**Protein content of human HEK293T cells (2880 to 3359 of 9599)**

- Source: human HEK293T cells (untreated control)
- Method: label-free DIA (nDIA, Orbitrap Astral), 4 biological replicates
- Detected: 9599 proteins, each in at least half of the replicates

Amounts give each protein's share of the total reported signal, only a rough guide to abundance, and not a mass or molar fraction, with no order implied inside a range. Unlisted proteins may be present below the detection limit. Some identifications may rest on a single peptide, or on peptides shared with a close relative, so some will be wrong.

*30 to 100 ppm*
- Acetoacetyl-CoA synthetase (AACS)
- Alpha-aminoadipic semialdehyde synthase, mitochondrial (AASS)
- ATP-binding cassette sub-family B member 10, mitochondrial (ABCB10)
- Iron-sulfur clusters transporter ABCB7, mitochondrial (ABCB7)
- BRISC complex subunit Abraxas 2 (ABRAXAS2)
- Long-chain specific acyl-CoA dehydrogenase, mitochondrial (ACADL)
- Acyl-coenzyme A thioesterase 9, mitochondrial (ACOT9)
- Lysosomal acid phosphatase (ACP2)
- Long-chain-fatty-acid--CoA ligase 5 (ACSL5)
- Aminoacylase-1 (ACY1)
- Activity-dependent neuroprotector homeobox protein (ADNP)
- ADP-dependent glucokinase (ADPGK)
- Axin interactor, dorsalization-associated protein (AIDA)
- Adenylate kinase isoenzyme 6 (AK6)
- A-kinase anchor protein 1, mitochondrial (AKAP1)
- A-kinase anchor protein 8 (AKAP8)
- Proline-rich AKT1 substrate 1 (AKT1S1)
- Delta-1-pyrroline-5-carboxylate dehydrogenase, mitochondrial (ALDH4A1)
- Succinate-semialdehyde dehydrogenase, mitochondrial (ALDH5A1)
- RNA demethylase ALKBH5 (ALKBH5)
- Ankyrin-3 (ANK3)
- Rabankyrin-5 (ANKFY1)
- Ankyrin repeat and KH domain-containing protein 1 (ANKHD1)
- AP-1 complex subunit sigma-2 (AP1S2)
- Methylthioribulose-1-phosphate dehydratase (APIP)
- Apolipoprotein L4 (APOL4)
- MICOS complex subunit MIC26 (APOO)
- Brefeldin A-inhibited guanine nucleotide-exchange protein 1 (ARFGEF1)
- Rho GDP-dissociation inhibitor 2 (ARHGDIB)
- Rho guanine nucleotide exchange factor 1 (ARHGEF1)
- E3 ubiquitin-protein ligase ARIH1 (ARIH1)
- E3 ubiquitin-protein ligase ARIH2 (ARIH2)
- ADP-ribosylation factor-like protein 6-interacting protein 4 (ARL6IP4)
- Armadillo repeat-containing protein 10 (ARMC10)
- Armadillo repeat-containing protein 8 (ARMC8)
- Armadillo repeat-containing X-linked protein 3 (ARMCX3)
- Acid ceramidase (ASAH1)
- Activating signal cointegrator 1 complex subunit 2 (ASCC2)
- Activating signal cointegrator 1 complex subunit 3 (ASCC3)
- Histone chaperone ASF1A (ASF1A)
- Tether containing UBX domain for GLUT4 (ASPSCR1)
- ATPase family AAA domain-containing protein 2 (ATAD2)
- Autophagy-related protein 16-1 (ATG16L1)
- Ubiquitin-like modifier-activating enzyme ATG7 (ATG7)
- Autophagy-related protein 9A (ATG9A)
- V-type proton ATPase subunit G 2 (ATP6V1G2)
- Copper-transporting ATPase 1 (ATP7A)
- BRISC and BRCA1-A complex member 2 (BABAM2)
- Basal cell adhesion molecule (BCAM)
- Bcl-2-like protein 13 (BCL2L13)
- Breakpoint cluster region protein (BCR)
- Dual E2 ubiquitin-conjugating enzyme/E3 ubiquitin-protein ligase BIRC6 (BIRC6)
- Nucleosome-remodeling factor subunit BPTF (BPTF)
- BRI3-binding protein (BRI3BP)
- TATA-binding protein-associated factor 172 (BTAF1)
- Uncharacterized protein C1orf122 (C1orf122)
- UPF0489 protein C5orf22 (C5orf22)
- Uncharacterized protein C8orf34 (C8orf34)
- Cell adhesion molecule 1 (CADM1)
- Cullin-associated NEDD8-dissociated protein 2 (CAND2)
- Core-binding factor subunit beta (CBFB)
- Coiled-coil domain-containing protein 22 (CCDC22)
- Coiled-coil domain-containing protein 43 (CCDC43)
- Mitochondrial potassium channel (CCDC51)
- G2/mitotic-specific cyclin-B1 (CCNB1)
- Membrane cofactor protein (CD46)
- CD9 antigen (CD9)
- CD99 antigen-like protein 2 (CD99L2)
- Translation initiation factor eIF2 assembly protein (CDC123)
- Cell division cycle protein 23 homolog (CDC23)
- Cell division control protein 45 homolog (CDC45)
- Borealin (CDCA8)
- CDK5 regulatory subunit-associated protein 3 (CDK5RAP3)
- Cyclin-dependent kinase 6 (CDK6)
- Centrosome-associated protein CEP250 (CEP250)
- Centrin-1 (CETN1)
- Cingulin (CGN)
- Small ribosomal subunit protein mS37 (CHCHD1)
- Coiled-coil-helix-coiled-coil-helix domain-containing protein 5 (CHCHD5)
- Chromodomain-helicase-DNA-binding protein 7 (CHD7)
- Chromodomain-helicase-DNA-binding protein 8 (CHD8)
- Charged multivesicular body protein 2a (CHMP2A)
- Chromosome transmission fidelity protein 18 homolog (CHTF18)
- Cytosolic iron-sulfur assembly component 2B (CIAO2B)
- CLIP-associating protein 2 (CLASP2)
- Chloride channel CLIC-like protein 1 (CLCC1)
- Polyribonucleotide 5'-hydroxyl-kinase Clp1 (CLP1)
- Clusterin-like protein 1 (CLUL1)
- COX assembly mitochondrial protein homolog (CMC1)
- Cap-specific mRNA (nucleoside-2'-O-)-methyltransferase 1 (CMTR1)
- Conserved oligomeric Golgi complex subunit 6 (COG6)
- COMM domain-containing protein 7 (COMMD7)
- Cytochrome c oxidase assembly protein COX20, mitochondrial (COX20)
- Cytochrome c oxidase subunit 6A1, mitochondrial (COX6A1)
- Cytochrome c oxidase subunit 7C, mitochondrial (COX7C)
- Carboxypeptidase D (CPD)
- Cleavage and polyadenylation specificity factor subunit 4 (CPSF4)
- Carnitine O-palmitoyltransferase 1, liver isoform (CPT1A)
- Carnitine O-palmitoyltransferase 2, mitochondrial (CPT2)
- CREB-binding protein (CREBBP)
- Quinone oxidoreductase-like protein 1 (CRYZL1)
- Casein kinase I isoform epsilon (CSNK1E)
- CTD small phosphatase-like protein 2 (CTDSPL2)
- Cystathionine gamma-lyase (CTH)
- Protein CUSTOS (CUSTOS)
- Homeobox protein cut-like 1 (CUX1)
- Pre-mRNA-splicing factor CWC22 homolog (CWC22)
- Coxsackievirus and adenovirus receptor (CXADR)
- DDB1- and CUL4-associated factor 7 (DCAF7)
- Dynactin subunit 5 (DCTN5)
- DDRGK domain-containing protein 1 (DDRGK1)
- ATP-dependent RNA helicase DDX51 (DDX51)
- Putative DENN domain-containing protein 10 B (DENND10P1)
- Deoxyribose-phosphate aldolase (DERA)
- Derlin-2 (DERL2)
- Microprocessor complex subunit DGCR8 (DGCR8)
- Deoxyhypusine synthase (DHPS)
- Dehydrogenase/reductase SDR family member 4 (DHRS4)
- Probable ATP-dependent RNA helicase DHX37 (DHX37)
- Pre-mRNA-splicing factor ATP-dependent RNA helicase PRP16 (DHX38)
- Disco-interacting protein 2 homolog B (DIP2B)
- Dynein axonemal assembly factor 10 (DNAAF10)
- DnaJ homolog subfamily B member 4 (DNAJB4)
- DnaJ homolog subfamily C member 11 (DNAJC11)
- Dedicator of cytokinesis protein 1 (DOCK1)
- Dedicator of cytokinesis protein 7 (DOCK7)
- Dihydropyrimidinase-related protein 3 (DPYSL3)
- Desmoplakin (DSP)
- Dynein light chain 2, cytoplasmic (DYNLL2)
- Ethylmalonyl-CoA decarboxylase (ECHDC1)
- Egl nine homolog 1 (EGLN1)
- EARP and GARP complex-interacting protein 1 (EIPR1)
- Elongin-A (ELOA)
- Elongator complex protein 2 (ELP2)
- ER membrane protein complex subunit 3 (EMC3)
- Epsin-1 (EPN1)
- GTPase Era, mitochondrial (ERAL1)
- Receptor tyrosine-protein kinase erbB-4 (ERBB4)
- ELKS/Rab6-interacting/CAST family member 1 (ERC1)
- ESF1 homolog (ESF1)
- Exocyst complex component 4 (EXOC4)
- Exocyst complex component 6 (EXOC6)
- Exocyst complex component 7 (EXOC7)
- Exocyst complex component 8 (EXOC8)
- Protein phosphatase EYA3 (EYA3)
- Junctional adhesion molecule A (F11R)
- Oxaloacetate tautomerase FAHD2A, mitochondrial (FAHD2A)
- Protein FAM114A2 (FAM114A2)
- Protein FAM241B (FAM241B)
- Protein FAM91A1 (FAM91A1)
- F-box/LRR-repeat protein 18 (FBXL18)
- rRNA-processing protein FCF1 homolog (FCF1)
- Adrenodoxin, mitochondrial (FDX1)
- Four and a half LIM domains protein 2 (FHL2)
- FK506-binding protein 15 (FKBP15)
- Ketosamine-3-kinase (FN3KRP)
- Alpha-ketoglutarate-dependent dioxygenase FTO (FTO)
- Glucose-6-phosphatase 3 (G6PC3)
- Gamma-aminobutyric acid receptor-associated protein-like 1 (GABARAPL1)
- 1,4-alpha-glucan-branching enzyme (GBE1)
- Grancalcin (GCA)
- Ganglioside-induced differentiation-associated protein 1 (GDAP1)
- Gem-associated protein 2 (GEMIN2)
- Gem-associated protein 6 (GEMIN6)
- Glutamine--fructose-6-phosphate aminotransferase [isomerizing] 2 (GFPT2)
- Glutaredoxin-related protein 5, mitochondrial (GLRX5)
- GMP reductase 2 (GMPR2)
- Guanine nucleotide-binding protein G(q) subunit alpha (GNAQ)
- GPI-anchor transamidase component GPAA1 (GPAA1)
- Glycerol-3-phosphate dehydrogenase 1-like protein (GPD1L)
- Glycogen synthase kinase-3 alpha (GSK3A)
- Transcription initiation factor IIB (GTF2B)
- General transcription factor 3C polypeptide 1 (GTF3C1)
- General transcription factor 3C polypeptide 2 (GTF3C2)
- 2-hydroxyacyl-CoA lyase 1 (HACL1)
- Hydroxyacylglutathione hydrolase, mitochondrial (HAGH)
- HCLS1-associated protein X-1 (HAX1)
- Host cell factor 2 (HCFC2)
- Protein deacetylase HDAC6 (HDAC6)
- Hepatoma-derived growth factor-related protein 3 (HDGFL3)
- Protein HGH1 homolog (HGH1)
- Hexokinase-3 (HK3)
- HLA class I histocompatibility antigen, C alpha chain (HLA-C)
- High mobility group protein 20A (HMG20A)
- High mobility group nucleosome-binding domain-containing protein 5 (HMGN5)
- Estradiol 17-beta-dehydrogenase 11 (HSD17B11)
- Heat shock 70 kDa protein 13 (HSPA13)
- Heat shock 70 kDa protein 1-like (HSPA1L)
- Protein-S-isoprenylcysteine O-methyltransferase (ICMT)
- Interferon-induced protein with tetratricopeptide repeats 5 (IFIT5)
- Integrator complex subunit 13 (INTS13)
- Importin-11 (IPO11)
- Interferon regulatory factor 2-binding protein 1 (IRF2BP1)
- Probable E3 ubiquitin-protein ligase IRF2BPL (IRF2BPL)
- Interferon regulatory factor 3 (IRF3)
- Iron-sulfur cluster assembly 2 homolog, mitochondrial (ISCA2)
- Intersectin-1 (ITSN1)
- Junction plakoglobin (JUP)
- Kinesin-like protein KIF1B (KIF1B)
- Kinesin-like protein KIF1C (KIF1C)
- Kinesin-like protein KIF22 (KIF22)
- Kinesin-like protein KIF2C (KIF2C)
- Chromosome-associated kinesin KIF4A (KIF4A)
- DNA/RNA-binding protein KIN17 (KIN)
- Importin subunit alpha-3 (KPNA4)
- Laminin subunit gamma-1 (LAMC1)
- L-lactate dehydrogenase A-like 6B (LDHAL6B)
- Galectin-3-binding protein (LGALS3BP)
- Lysosomal acid lipase/cholesteryl ester hydrolase (LIPA)
- Leucyl-cystinyl aminopeptidase (LNPEP)
- Lysophospholipid acyltransferase 5 (LPCAT3)
- Leucine-rich repeat flightless-interacting protein 1 (LRRFIP1)
- Protein LSM14 homolog B (LSM14B)
- Lipolysis-stimulated lipoprotein receptor (LSR)
- Latexin (LXN)
- Lysophospholipase-like protein 1 (LYPLAL1)
- LYR motif-containing protein 4 (LYRM4)
- Microtubule-actin cross-linking factor 1, isoforms 1/2/3/4/5 (MACF1)
- Microtubule-associated protein 2 (MAP2)
- Microtubule-associated protein RP/EB family member 2 (MAPRE2)
- E3 ubiquitin-protein ligase MARCHF5 (MARCHF5)
- Methyl-CpG-binding domain protein 2 (MBD2)
- Methyl-CpG-binding domain protein 3 (MBD3)
- Multiple coagulation factor deficiency protein 2 (MCFD2)
- Calcium uniporter protein, mitochondrial (MCU)
- Magnesium-dependent phosphatase 1 (MDP1)
- Methyl-CpG-binding protein 2 (MECP2)
- Mediator of RNA polymerase II transcription subunit 1 (MED1)
- Mediator of RNA polymerase II transcription subunit 30 (MED30)
- tRNA (guanine-N(7)-)-methyltransferase (METTL1)
- RNA N(6)-adenosine-methyltransferase METTL16 (METTL16)
- Methyltransferase-like 26 (METTL26)
- rRNA N(6)-adenosine-methyltransferase METTL5 (METTL5)
- Uroporphyrinogen-III synthase (Mgu)
- Protein MON2 homolog (MON2)
- ATPase MORC2 (MORC2)
- U3 small nucleolar ribonucleoprotein protein MPP10 (MPHOSPH10)
- Large ribosomal subunit protein bL33m (MRPL33)
- Large ribosomal subunit protein bL34m (MRPL34)
- Large ribosomal subunit protein mL63 (MRPL57)
- Small ribosomal subunit protein uS11m (MRPS11)
- Small ribosomal subunit protein mS26 (MRPS26)
- Large ribosomal subunit protein mL65 (MRPS30)
- Small ribosomal subunit protein uS5m (MRPS5)
- DNA mismatch repair protein Msh3 (MSH3)
- RNA-binding protein Musashi homolog 1 (MSI1)
- Protein misato homolog 1 (MSTO1)
- Metastasis-associated protein MTA1 (MTA1)
- Mevalonate kinase (MVK)
- Unconventional myosin-Ie (MYO1E)
- Unconventional myosin-VI (MYO6)
- Myopalladin (MYPN)
- NAD kinase 2, mitochondrial (NADK2)
- Asparaginyl-tRNA synthetase (NARS2)
- Nuclear cap-binding protein subunit 3 (NCBP3)
- NCK-interacting protein with SH3 domain (NCKIPSD)
- Nuclear receptor coactivator 5 (NCOA5)
- Nucleoporin NDC1 (NDC1)
- NADH dehydrogenase [ubiquinone] 1 alpha subcomplex subunit 7 (NDUFA7)
- Neurofilament medium polypeptide (NEFM)
- Serine/threonine-protein kinase Nek7 (NEK7)
- Nuclear factor NF-kappa-B p105 subunit (NFKB1)
- NF-kappa-B inhibitor-interacting Ras-like protein 2 (NKIRAS2)
- Notchless protein homolog 1 (NLE1)
- Nucleolar protein 10 (NOL10)
- Nucleolar protein 9 (NOP9)
- COUP transcription factor 2 (NR2F2)
- Non-structural maintenance of chromosomes element 3 homolog (NSMCE3)
- 7-methylguanosine phosphate-specific 5'-nucleotidase (NT5C3B)
- 5'-nucleotidase domain-containing protein 3 (NT5DC3)
- N-terminal Xaa-Pro-Lys N-methyltransferase 1 (NTMT1)
- NudC domain-containing protein 1 (NUDCD1)
- Diphosphoinositol polyphosphate phosphohydrolase 3-alpha (NUDT10)
- Diphosphoinositol polyphosphate phosphohydrolase 3-beta (NUDT11)
- Acyl-coenzyme A diphosphatase NUDT19 (NUDT19)
- Protein numb homolog (NUMB)
- ADP-ribose glycohydrolase OARD1 (OARD1)
- Origin recognition complex subunit 3 (ORC3)
- Origin recognition complex subunit 5 (ORC5)
- Deubiquitinase OTUD6B (OTUD6B)
- Succinyl-CoA:3-ketoacid coenzyme A transferase 1, mitochondrial (OXCT1)
- p21-activated protein kinase-interacting protein 1 (PAK1IP1)
- Protein polybromo-1 (PBRM1)
- Pyruvate carboxylase, mitochondrial (PC)
- Pre-mRNA cleavage complex 2 protein Pcf11 (PCF11)
- PCNA-associated factor (PCLAF)
- Choline-phosphate cytidylyltransferase B (PCYT1B)
- Phosducin-like protein 3 (PDCL3)
- Pyruvate dehydrogenase protein X component, mitochondrial (PDHX)
- PDZ and LIM domain protein 7 (PDLIM7)
- Pyruvate dehydrogenase phosphatase regulatory subunit, mitochondrial (PDPR)
- Peroxisomal membrane protein 11B (PEX11B)
- Peroxisomal membrane protein PEX14 (PEX14)
- Profilin-3 (PFN3)
- PH-interacting protein (PHIP)
- GPI-anchor transamidase component PIGS (PIGS)
- Phosphatidylinositol 5-phosphate 4-kinase type-2 gamma (PIP4K2C)
- PITH domain-containing protein 1 (PITHD1)
- Serine/threonine-protein kinase N1 (PKN1)
- Phospholipase A-2-activating protein (PLAA)
- Putative phospholipase B-like 2 (PLBD2)
- 1-phosphatidylinositol 4,5-bisphosphate phosphodiesterase gamma-1 (PLCG1)
- Pleckstrin homology domain-containing family M member 2 (PLEKHM2)
- Serine/threonine-protein kinase PLK1 (PLK1)
- Plastin-1 (PLS1)
- GDP-fucose protein O-fucosyltransferase 1 (POFUT1)
- DNA polymerase epsilon catalytic subunit A (POLE)
- DNA-directed RNA polymerase I subunit RPA1 (POLR1A)
- DNA-directed RNA polymerase I subunit RPA2 (POLR1B)
- DNA-directed RNA polymerase I subunit RPA49 (POLR1E)
- DNA-directed RNA polymerase I subunit RPA43 (POLR1F)
- DNA-directed RNA polymerases I, II, and III subunit RPABC2 (POLR2F)
- DNA-directed RNA polymerase II subunit RPB9 (POLR2I)
- DNA-directed RNA polymerase III subunit RPC1 (POLR3A)
- DNA-directed RNA polymerase, mitochondrial (POLRMT)
- Nuclear envelope pore membrane protein POM 121C (POM121C)
- POTE ankyrin domain family member J (POTEJ)
- Periphilin-1 (PPHLN1)
- Peptidyl-prolyl cis-trans isomerase C (PPIC)
- Protein phosphatase 1A (PPM1A)
- Protein phosphatase inhibitor 2 family member B (PPP1R2B)
- Serine/threonine-protein phosphatase 2A 65 kDa regulatory subunit A beta isoform (PPP2R1B)
- Peptidylprolyl isomerase domain and WD repeat-containing protein 1 (PPWD1)
- Guanine nucleotide-exchange factor SEC12 (PREB)
- Endothelial protein C receptor (PROCR)
- PSME3-interacting protein (PSME3IP1)
- Proteasome activator complex subunit 4 (PSME4)
- Nicotinate-nucleotide pyrophosphorylase [carboxylating] (QPRT)
- Queuine tRNA-ribosyltransferase accessory subunit 2 (QTRT2)
- Rab11 family-interacting protein 1 (RAB11FIP1)
- Ras-related protein Rab-23 (RAB23)
- Rab3 GTPase-activating protein catalytic subunit (RAB3GAP1)
- Ras-related protein Rab-4B (RAB4B)
- Prenylated Rab acceptor protein 1 (RABAC1)
- Ankycorbin (RAI14)
- Ras-related protein Ral-B (RALB)
- Ras-related protein Rap-2a (RAP2A)
- RAS guanyl-releasing protein 1 (RASGRP1)
- Retinoblastoma-associated protein (RB1)
- Retinoblastoma-binding protein 5 (RBBP5)
- RNA-binding protein 5 (RBM5)
- RNA-binding motif, single-stranded-interacting protein 1 (RBMS1)
- REST corepressor 3 (RCOR3)
- RalBP1-associated Eps domain-containing protein 1 (REPS1)
- All-trans-retinol 13,14-reductase (RETSAT)
- MHC class II regulatory factor RFX1 (RFX1)
- Mitochondrial Rho GTPase 1 (RHOT1)
- Chaperone Ric-8A (RIC8A)
- Telomere-associated protein RIF1 (RIF1)
- Regulator of microtubule dynamics protein 3 (RMDN3)
- Required for meiotic nuclear division protein 1 homolog (RMND1)
- Ribonuclease H2 subunit B (RNASEH2B)
- Ribonuclease T2 (RNASET2)
- Ribose-5-phosphate isomerase (RPIA)
- Ras-related protein R-Ras (RRAS)
- Ras-related protein R-Ras2 (RRAS2)
- Remodeling and spacing factor 1 (RSF1)
- Serine--tRNA ligase, mitochondrial (SARS2)
- SR-related and CTD-associated factor 4 (SCAF4)
- SR-related and CTD-associated factor 8 (SCAF8)
- Scavenger receptor class B member 1 (SCARB1)
- Sex comb on midleg-like protein 2 (SCML2)
- Protein SDA1 homolog (SDAD1)
- Protein SEC13 homolog (SEC13)
- Protein transport protein Sec23B (SEC23B)
- Protein transport protein Sec24B (SEC24B)
- Translocation protein SEC62 (SEC62)
- Sentrin-specific protease 3 (SENP3)
- Selenide, water dikinase 2 (SEPHS2)
- Septin-1 (SEPTIN1)
- Septin-6 (SEPTIN6)
- Leukocyte elastase inhibitor (SERPINB1)
- Endophilin-A3 (SH3GL3)
- SH3 and PX domain-containing protein 2B (SH3PXD2B)
- Leucine-rich repeat protein SHOC-2 (SHOC2)
- Sedoheptulokinase (SHPK)
- Shootin-1 (SHTN1)
- Superkiller complex protein 2 (SKIC2)
- Superkiller complex protein 3 (SKIC3)
- Electrogenic aspartate/glutamate antiporter SLC25A12, mitochondrial (SLC25A12)
- Peroxisomal membrane protein PMP34 (SLC25A17)
- Mitochondrial thiamine pyrophosphate carrier (SLC25A19)
- Long-chain fatty acid transport protein 1 (SLC27A1)
- Equilibrative nucleoside transporter 1 (SLC29A1)
- High affinity cationic amino acid transporter 1 (SLC7A1)
- Ribosome biogenesis protein SLX9 homolog (SLX9)
- Mothers against decapentaplegic homolog 1 (SMAD1)
- SWI/SNF-related matrix-associated actin-dependent regulator of chromatin subfamily A member 1 (SMARCA1)
- SWI/SNF complex subunit SMARCC2 (SMARCC2)
- SWI/SNF-related matrix-associated actin-dependent regulator of chromatin subfamily E member 1 (SMARCE1)
- Sphingomyelin phosphodiesterase 4 (SMPD4)
- Histone-lysine N-methyltransferase SMYD3 (SMYD3)
- Alpha-synuclein (SNCA)
- Msx2-interacting protein (SPEN)
- Serine palmitoyltransferase 1 (SPTLC1)
- S1 RNA-binding domain-containing protein 1 (SRBD1)
- Single-stranded DNA-binding protein 3 (SSBP3)
- Microtubule nucleation factor SSNA1 (SSNA1)
- Cohesin subunit SA-3 (STAG3)
- STAM-binding protein (STAMBP)
- StAR-related lipid transfer protein 7, mitochondrial (STARD7)
- Signal transducer and activator of transcription 5A (STAT5A)
- Serine/threonine-protein kinase 10 (STK10)
- Serine/threonine-protein kinase 25 (STK25)
- Stomatin (STOM)
- Spermatid perinuclear RNA-binding protein (STRBP)
- Striatin-interacting protein 1 (STRIP1)
- Striatin-3 (STRN3)
- Syntaxin-5 (STX5)
- Synaptogyrin-1 (SYNGR1)
- Synaptojanin-2-binding protein (SYNJ2BP)
- SUZ RNA-binding domain-containing (SZRD1)
- TBC1 domain family member 15 (TBC1D15)
- Serine/threonine-protein kinase TBK1 (TBK1)
- F-box-like/WD repeat-containing protein TBL1X (TBL1X)
- Trans-Golgi network integral membrane protein 2 (TGOLN2)
- Protein THEM6 (THEM6)
- Probable tRNA(His) guanylyltransferase (THG1L)
- THO complex subunit 5 (THOC5)
- Mitochondrial import inner membrane translocase subunit Tim17-B (TIMM17B)
- Tight junction protein 2 (TJP2)
- Thymidine kinase, cytosolic (TK1)
- Triokinase/FMN cyclase (TKFC)
- Transducin-like enhancer protein 3 (TLE3)
- Transmembrane 9 superfamily member 1 (TM9SF1)
- Translation machinery-associated protein 16 (TMA16)
- Transmembrane emp24 domain-containing protein 1 (TMED1)
- Transmembrane emp24 domain-containing protein 7 (TMED7)
- Transmembrane protein 245 (TMEM245)
- Transmembrane protein 263 (TMEM263)
- Thioredoxin-related transmembrane protein 4 (TMX4)
- Tensin-1 (TNS1)
- Target of EGR1 protein 1 (TOE1)
- Tonsoku-like protein (TONSL)
- Torsin-1A-interacting protein 2 (TOR1AIP2)
- Trafficking protein particle complex subunit 1 (TRAPPC1)
- Trafficking protein particle complex subunit 4 (TRAPPC4)
- Trafficking protein particle complex subunit 5 (TRAPPC5)
- Cdc42-interacting protein 4 (TRIP10)
- tRNA (guanine(26)-N(2))-dimethyltransferase (TRMT1)
- tRNA (adenine(58)-N(1))-methyltransferase non-catalytic subunit TRM6 (TRMT6)
- Transformation/transcription domain-associated protein (TRRAP)
- Tetratricopeptide repeat protein 27 (TTC27)
- Thioredoxin reductase 2, mitochondrial (TXNRD2)
- Ubiquitin-conjugating enzyme E2 A (UBE2A)
- Ubiquitin-conjugating enzyme E2 G1 (UBE2G1)
- Ubiquitin-conjugating enzyme E2 Q1 (UBE2Q1)
- Ubiquitin-conjugating enzyme E2 S (UBE2S)
- Ubiquitin conjugation factor E4 A (UBE4A)
- Ubiquitin domain-containing protein UBFD1 (UBFD1)
- E3 ubiquitin-protein ligase UBR5 (UBR5)
- UBX domain-containing protein 6 (UBXN6)
- UBX domain-containing protein 7 (UBXN7)
- Ubiquinol-cytochrome c reductase complex assembly factor 6 (UQCC6)
- Cytochrome b-c1 complex subunit 9 (UQCR10)
- Cytochrome b-c1 complex subunit Rieske, mitochondrial (UQCRFS1)
- Ubiquitin carboxyl-terminal hydrolase 19 (USP19)
- Ubiquitin carboxyl-terminal hydrolase 24 (USP24)
- Ubiquitin carboxyl-terminal hydrolase 4 (USP4)
- U3 small nucleolar RNA-associated protein 6 homolog (UTP6)
- Protein UXT (UXT)
- Guanine nucleotide exchange factor VAV2 (VAV2)
- Vacuolar protein sorting-associated protein 45 (VPS45)
- Vacuolar protein sorting-associated protein 52 homolog (VPS52)
- Actin-binding protein WASF2 (WASF2)
- Putative WAS protein family homolog 3 (WASH3P/WASH2P)
- WD repeat and HMG-box DNA-binding protein 1 (WDHD1)
- WD repeat-containing protein 44 (WDR44)
- WD repeat-containing protein 70 (WDR70)
- WAS/WASL-interacting protein family member 2 (WIPF2)
- Protein wntless homolog (WLS)
- Pre-mRNA-splicing factor SYF1 (XAB2)
- YEATS domain-containing protein 4 (YEATS4)
- Protein YIF1B (YIF1B)
- Protein YIPF4 (YIPF4)
- Zinc finger CCHC domain-containing protein 8 (ZCCHC8)
- E3 ubiquitin-protein ligase ZFP91 (ZFP91)
- Zinc finger MYM-type protein 4 (ZMYM4)
- Zinc finger protein 512 (ZNF512)
- Zinc finger HIT domain-containing protein 2 (ZNHIT2)